Ras related GTP binding B (RRAGB), Chlorocebus sabaeus [A0A0D9RI32]

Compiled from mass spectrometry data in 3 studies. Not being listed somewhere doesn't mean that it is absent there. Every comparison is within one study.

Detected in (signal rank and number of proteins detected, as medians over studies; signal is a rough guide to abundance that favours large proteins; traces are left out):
Vero E6 cells | rank 1500 of 5100 (2 studies, 970 to 2100)
COS-7 cells | rank 2400 of 7900 (1 study)
Vero E6 cells (Chlorocebus sabaeus with Severe acute respiratory syndrome coronavirus 2) | rank 2100 of 5200 (2 studies, 1900 to 2300)